## Cisplatin-resistant peripheral alveolar lesions versus vehicle-treated central small cell lung cancer lesions in Nfib-driven mice

Mice that carry Rb1 and Trp53 deletions plus extra Nfib develop small cell lung cancer and were given cisplatin or vehicle. E-cadherin-high lesions in the bronchioles and alveoli survive cisplatin. These treated peripheral lesions are compared with the central tumors of vehicle-treated mice, so both lesion type and treatment differ between the two sides.

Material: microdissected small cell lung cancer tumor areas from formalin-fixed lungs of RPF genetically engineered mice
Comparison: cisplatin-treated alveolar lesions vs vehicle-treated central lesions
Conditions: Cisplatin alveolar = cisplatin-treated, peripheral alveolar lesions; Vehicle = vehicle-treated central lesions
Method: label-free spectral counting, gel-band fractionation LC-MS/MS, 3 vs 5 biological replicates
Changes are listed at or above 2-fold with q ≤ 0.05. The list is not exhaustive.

Of 5185 proteins compared, 17 were higher and 40 lower in “Cisplatin alveolar” than in “Vehicle”.

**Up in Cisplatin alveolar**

| Gene name | Name | Fold change |
| --- | --- | --- |
| Dsp | Desmoplakin | 20× |
| C4bpa | C4b-binding protein | 9.1× |
| Ephx1 | Epoxide hydrolase 1 | 6.3× |
| Upp1 | Uridine phosphorylase 1 | 5× |
| Thbs1 | Thrombospondin-1 | 4.3× |
| Krt18 | Keratin, type I cytoskeletal 18 | 4× |
| Krt8 | Keratin, type II cytoskeletal 8 | 4× |
| Me1 | NADP-dependent malic enzyme | 3.5× |
| Ccn3 | CCN family member 3 | 3.2× |
| Krt7 | Keratin, type II cytoskeletal 7 | 2.8× |
| Tst | Thiosulfate sulfurtransferase | 2.7× |
| Ivd | Isovaleryl-CoA dehydrogenase, mitochondrial | 2.7× |
| Pcsk1 | Neuroendocrine convertase 1 | 2.7× |
| Gstm1 | Glutathione S-transferase Mu 1 | 2.6× |
| Krt19 | Keratin, type I cytoskeletal 19 | 2.6× |
| Cbr2 | Carbonyl reductase [NADPH] 2 | 2.3× |
| Pdha1 | Pyruvate dehydrogenase E1 component subunit alpha, somatic form, mitochondrial | 2× |

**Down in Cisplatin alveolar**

| Gene | Name | Fold change |
| --- | --- | --- |
| Dcx | Neuronal migration protein doublecortin | 16× |
| Ncdn | Neurochondrin | 13× |
| Dbn1 | Drebrin | 10× |
| Vat1l | Synaptic vesicle membrane protein VAT-1 homolog-like | 9.9× |
| Ncaph | Condensin complex subunit 2 | 9.6× |
| Ppie | Peptidyl-prolyl cis-trans isomerase E | 8× |
| Mms19 | MMS19 nucleotide excision repair protein homolog | 7.5× |
| Dock11 | Dedicator of cytokinesis protein 11 | 7.1× |
| Pcbp4 | Poly(rC)-binding protein 4 | 6.4× |
| Zmym4 | Zinc finger MYM-type protein 4 | 6.1× |
| Smarcd1 | SWI/SNF-related matrix-associated actin-dependent regulator of chromatin subfamily D member 1 | 6.1× |
| Rrm2/Rrm2b | Ribonucleoside-diphosphate reductase subunit M2 | 5.8× |
| Chaf1b | Chromatin assembly factor 1 subunit B | 5.1× |
| Psat1 | Phosphoserine aminotransferase | 5× |
| Cdca8 | Borealin | 5× |
| Klhl41/Ankrd24 | Kelch-like protein 41 | 4.9× |
| Sncb | Beta-synuclein | 4.3× |
| Lrrc40 | Leucine-rich repeat-containing protein 40 | 4.2× |
| Dpysl4 | Dihydropyrimidinase-related protein 4 | 4.1× |
| Gprin1 | G protein-regulated inducer of neurite outgrowth 1 | 4.1× |
| Uhrf1 | E3 ubiquitin-protein ligase UHRF1 | 4× |
| Nova1 | RNA-binding protein Nova-1 | 3.4× |
| Kif4 | Chromosome-associated kinesin KIF4 | 3.4× |
| Tubb6 | Tubulin beta-6 chain | 3.3× |
| Rufy3/Rufy2 | Protein RUFY3 | 3.3× |
| Ppp1r14b | Protein phosphatase 1 regulatory subunit 14B | 3.1× |
| Mki67 | Proliferation marker protein Ki-67 | 2.4× |
| Smc2 | Structural maintenance of chromosomes protein 2 | 2.4× |
| Yars1 | Tyrosine--tRNA ligase, cytoplasmic | 2.4× |
| Crabp1 | Cellular retinoic acid-binding protein 1 | 2.4× |
| Tubb3 | Tubulin beta-3 chain | 2.3× |
| Tubb2b | Tubulin beta-2B chain | 2.3× |
| Map2 | Microtubule-associated protein 2 | 2.1× |
| Nudc | Nuclear migration protein nudC | 2.1× |
| Ncam1 | Neural cell adhesion molecule 1 | 2.1× |

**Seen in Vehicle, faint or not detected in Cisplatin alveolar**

| Gene | Protein name | Replicates detected |
| --- | --- | --- |
| Trit1 | tRNA dimethylallyltransferase | 5/5 |
| Kif22 | Kinesin-like protein KIF22 | 5/5 |
| Smc5 | Structural maintenance of chromosomes protein 5 | 5/5 |
| Hmgcs1 | Hydroxymethylglutaryl-CoA synthase, cytoplasmic | 5/5 |
| Bcat1 | Branched-chain-amino-acid aminotransferase, cytosolic | 5/5 |

The keratins 7, 8, 18 and 19 and desmoplakin are higher, giving an epithelial character, together with metabolic enzymes such as malic enzyme, pyruvate dehydrogenase and isovaleryl-CoA dehydrogenase. Neuronal proteins (doublecortin, drebrin, NOVA1, MAP2) and proliferation proteins (Ki-67, UHRF1, borealin, RRM2) are lower. Peripheral lesions lie among alveolar tissue, so some of the epithelial and plasma signal, such as C4b-binding protein, may come from surrounding lung.